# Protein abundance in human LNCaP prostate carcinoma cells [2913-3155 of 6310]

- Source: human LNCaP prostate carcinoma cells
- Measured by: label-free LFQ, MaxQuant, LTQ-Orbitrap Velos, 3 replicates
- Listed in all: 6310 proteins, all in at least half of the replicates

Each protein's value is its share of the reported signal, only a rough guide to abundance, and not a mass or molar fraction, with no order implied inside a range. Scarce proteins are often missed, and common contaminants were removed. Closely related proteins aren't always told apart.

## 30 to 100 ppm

- AAR2
- ACOT13
- ACP1
- ACSF2
- AIF1L
- ALAD
- ALG5
- ANAPC5
- AP1G2
- ARID2
- ATG7
- ATP11C
- ATP2C1
- ATP6V1D
- B3GALT6
- B4GAT1
- BAG2
- BAG5
- BARGIN
- BAX
- BRD4
- BRK1
- BUD31
- C12orf57
- C6orf120
- CAMKK2
- CARM1
- CBX1
- CC2D1A
- CCDC25
- CCDC93
- CCPG1
- CDC37L1
- CDK12
- CDK8
- CFAP20
- CFL2
- CHCHD4
- CHEK2
- CIAO1
- CISD3
- CLIP1
- CLPTM1L
- COIL
- COMMD10
- COX17
- CREG1
- CRNKL1
- CTCF
- DBN1
- DCAF1
- DCAKD
- DCTN3
- DDX10
- DDX3Y
- DDX50
- DECR2
- DFFA
- DHX8
- DNAJB6
- DOCK6
- EDC3
- EIF2D
- ELP2
- EMC2
- EMG1
- EP300
- EPCAM
- EPHA2
- ERCC1
- ERCC3
- ERGIC3
- ERLIN1
- ERN1
- ESF1
- ETV6
- EXOC5
- FAM136A
- FAM169A
- FAM20B
- FERMT1
- FIBP
- FMR1
- FNTA
- FOCAD
- FXR2
- GALK2
- GATD1
- GCC1
- GCLM
- GK/GK3
- GLTP
- GNAI2
- GNPAT
- GOLGA2
- GOLGA5
- GPHN
- GPX8
- GTF2H1
- HPCAL1/HPCA
- HSD3B7
- IFT172
- IST1
- ITGA5
- KIF21A
- KIF3A
- KMT2D
- LAMP1
- LARP4
- LEO1
- LPCAT1
- LRP1
- LSR
- LZIC
- LZTFL1
- MAN2B2
- MAPRE2
- MFN2
- MPHOSPH6
- MRPS12
- MRPS2
- MT-CO1
- MTERF3
- MYCBP
- MYO1B
- MYSM1
- NAALADL2
- NCBP2
- NCOR1
- NDC1
- NDRG3
- NGLY1
- NT5C3A
- NUBPL
- NUFIP2
- OSBP2
- PAPOLA
- PCIF1
- PDAP1
- PDXP
- PECR
- PHC2
- PHF10
- PHF2
- PHKA1
- PI4KA
- PIGS
- PIP4K2B
- PLD3
- PLEKHG3
- PMS2
- POFUT2
- POLD1
- POLR1E
- POLR2E
- POMK
- PRMT7
- PRUNE1
- PSMD10
- PTK7
- PYM1
- Q9NXW1 – BJ-HCC-24 tumor antigen
- RAB13
- RAB2B
- RAB39B
- RABEP1
- RALB
- RALGAPA1
- RBM17
- RBM5
- RBX1
- RCOR1
- RCOR3
- REEP6
- RFC5
- RNF114
- ROCK1
- RPL35A
- RPS26/RPS26P11
- RRP1B
- RRP7A
- RWDD1
- RWDD4
- SAR1B
- SCO2
- SELENOH
- SEPTIN8
- SF3B6
- SIN3B
- SLC12A7
- SLC27A4
- SLC2A1
- SLC30A7
- SLC4A1AP
- SLC4A2
- SLC4A7
- SLC6A9
- SMG1
- SNRPB2
- SPRYD7
- SRSF2
- SRSF6
- ST1A5
- STK3
- STK38L
- STX12
- STX4
- STX8
- TACC2
- TAF4
- TAF7
- TBC1D23
- TBCEL
- TCEA1
- THTPA
- TIMM17B
- TIMM29
- TIMM8A
- TMED3
- TMEM201
- TMX4
- TOMM5
- TOP3B
- TOR1AIP2
- TRAPPC8
- TRIM33
- TRIM56
- TRIO
- TRIOBP
- TRMU
- TSPAN13
- TYSND1
- UBE2H
- UTP23
- VAMP7
- VAV2
- VPS26B
- WDR4
- YES1
- YKT6
- ZFPL1
- ZNF148
- ZPR1